Title: Free fatty acids and oxylipins in sham-operated mouse hearts by targeted LC-MS/MS

Oxylipins are oxidized products of polyunsaturated fatty acids made by cyclooxygenases, lipoxygenases and cytochrome P450 enzymes, and include prostaglandins, HETEs, HODEs and docosahexaenoic acid derivatives. Whole hearts from sham-operated male mice carrying a floxed but Cre-negative Pla2g6 gene were analysed by a targeted LC-MS/MS panel that also covers their parent free fatty acids.

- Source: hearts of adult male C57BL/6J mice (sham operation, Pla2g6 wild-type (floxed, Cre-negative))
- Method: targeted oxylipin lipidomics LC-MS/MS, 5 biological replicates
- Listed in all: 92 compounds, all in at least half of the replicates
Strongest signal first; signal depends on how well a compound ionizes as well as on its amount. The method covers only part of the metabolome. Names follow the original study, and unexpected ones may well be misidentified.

- Palmitic acid
- Docosahexaenoic acid
- Stearic acid
- Oleic acid
- Linoleic acid
- Arachidonic acid
- Palmitoleic acid
- Docosapentaenoic acid
- Eicosapentaenoic acid
- Dihomo-gamma-linolenic acid
- 13-HODE
- alpha-Linolenic acid
- Stearidonic acid
- Adrenic acid
- Osbond acid
- 9-HODE
- gamma-Linolenic acid
- 12-HETE
- 17,18-DiHETE
- 13-HOTrE
- 17-HDoHE
- 14,15-DiHETE
- 12-HEPE
- Eicosatetraenoic acid
- 14-HDoHE
- 13-oxo-ODE
- Hepoxilin B3
- 6-keto-PGF1a
- 12,13-DiHOME
- Mead acid
- 19,20-DiHDPA
- 9-OxoODE
- 15-HEPE
- 8-HDoHE
- 9,10-EpOME
- 12-HHTrE
- 12,13-EpOME
- 4-HDoHE
- 5,6-EET
- 17,18-EpETE
- 19,20-EpDPE
- 9,10-DiHOME
- 21-HDoHE
- 15-HETE
- 20-HDoHE
- 15-oxoETE
- 4,14-diHDoHE
- 11-HDoHE
- 7-HDoHE
- 15-HETrE
- 13-HOTrE(n6)
- 18-HEPE
- PGD2
- 16-HDoHE
- 10-HDoHE
- 5-HETE
- 16,17-diHDoPE
- 5-oxoETE
- 8-HEPE
- 17-oxo-DoHE
- 22-HDoHE
- 7,8-diHDoPE
- 13-HDoHE
- 11-HETE
- 9-HOTrE
- PGF1a
- 5-HEPE
- 8,9-DHT
- 8-HETE
- 13,14-diHDoPE
- 14,15-DHT
- 5,6-DHT
- TXB2
- 12-oxoETE
- 20-HEPE
- 18-HETE
- 17-HETE
- 11-HEPE
- 10,11-diHDoPE
- PGE2
- 13,14-EpDPE
- 10,11-EpDPE
- 8,9-diHETE
- 14,15-EET
- 7,8-EpDPE
- 11,12-diHETE
- 16-HETE
- 16,17-EpDPE
- 10,17-diHDoHE
- PGF2a
- 11,12-EET
- 11,12-DHT

Free palmitic, docosahexaenoic, stearic and oleic acids give the strongest signals, while oxylipins such as 13-HODE, 9-HODE and 12-HETE appear at far lower levels. Oxylipins and free fatty acids can be generated ex vivo during tissue handling, so their levels partly depend on sample processing.